Rattus norvegicus Endog, Endonuclease [Q3V5X8]

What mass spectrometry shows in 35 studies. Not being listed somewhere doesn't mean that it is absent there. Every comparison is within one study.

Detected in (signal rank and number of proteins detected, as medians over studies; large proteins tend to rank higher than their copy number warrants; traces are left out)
right ventricle [rank 500 of 5300 (1 study)]
atrial cardiomyocytes [rank 460 of 4400 (1 study)]
left ventricle [rank 540 of 5400 (1 study)]
right atrium [rank 840 of 5700 (1 study)]
left atrium [rank 860 of 5600 (1 study)]
tibialis anterior muscle [rank 300 of 640 (1 study)]
heart left ventricle [rank 770 of 3300 (3 studies, 550 to 1000)]
skeletal muscle [rank 1100 of 3400 (1 study)]
INS-1E cells [rank 1900 of 10000 (1 study)]
heart [rank 980 of 2100 (6 studies, 340 to 1000)]
kidney tubules [rank 1600 of 5900 (1 study)]
glomerulus [rank 2000 of 6200 (1 study)]
kidney [rank 2200 of 6500 (2 studies, 1900 to 2500)]
liver [rank 1900 of 3700 (4 studies, 800 to 2200)]
submandibular gland [rank 2100 of 4700 (1 study)]
bone marrow mesenchymal stromal cells [rank 3000 of 7300 (1 study)]
cardiomyocytes [rank 2600 of 5500 (1 study)]
medial prefrontal cortex [rank 2700 of 4500 (1 study)]
brain [rank 3100 of 5700 (2 studies, 2300 to 3900)]
trigeminal ganglion [rank 3000 of 4800 (1 study)]
primitive heart tube [rank 3600 of 7100 (1 study)]
hippocampus [rank 4300 of 8500 (2 studies, 4000 to 4600)]
cerebellar white matter [rank 3300 of 4900 (1 study)]
cerebellum molecular layer [rank 3400 of 5100 (1 study)]
frontal cortex [rank 3700 of 5800 (2 studies, 2900 to 4500)]

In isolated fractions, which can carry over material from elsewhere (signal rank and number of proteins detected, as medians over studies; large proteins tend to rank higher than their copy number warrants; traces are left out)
INS-1E cells, membranes [rank 940 of 9300 (1 study)]
right ventricle, mitochondria [rank 610 of 2500 (1 study)]
INS-1E cells, nucleus [rank 2700 of 9300 (1 study)]

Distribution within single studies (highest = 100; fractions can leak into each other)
right ventricle 100, left ventricle 74, right atrium 37, left atrium 37
skeletal muscle 100, kidney 58, lung 8, testis 7
fractions of INS-1E cells: membranes 100, whole 43, nucleus 28

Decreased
spontaneously hypertensive vs Wistar Kyoto rats, both 30 weeks old, in frontal cortex of 30-week-old rats: quantified only in WKY 30 wk (n=4)
spontaneously hypertensive vs Wistar Kyoto rats, both 40 weeks old, in frontal cortex of 40-week-old rats: quantified only in WKY 40 wk (n=4)
thapsigargin 200 nM (16 h) vs untreated, in rat INS-1E insulinoma cells: 1.4× (n=2)
thapsigargin 200 nM (24 h) vs untreated, in rat INS-1E insulinoma cells: 1.5× (n=2)
Tbx18 transduction vs GFP transduction, in neonatal rat ventricular myocytes in culture: 2.1× (n=5)

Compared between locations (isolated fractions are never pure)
membrane fraction vs total lysate, in Rattus norvegicus INS-1E cells: 1.9× higher (n=3)
nucleus vs total lysate, in Rattus norvegicus INS-1E cells: 1.6× lower (n=3)
left atrium vs left ventricle, in heart tissue of rats: 2× lower (n=3)
lung vs kidney, in Rattus norvegicus: 6.5× lower (n=4)
right atrium vs right ventricle, in heart tissue of rats: 2.5× lower (n=3)
leg muscle vs kidney, in Rattus norvegicus: 1.8× higher (n=4)
testis vs kidney, in Rattus norvegicus: 7.6× lower (n=4)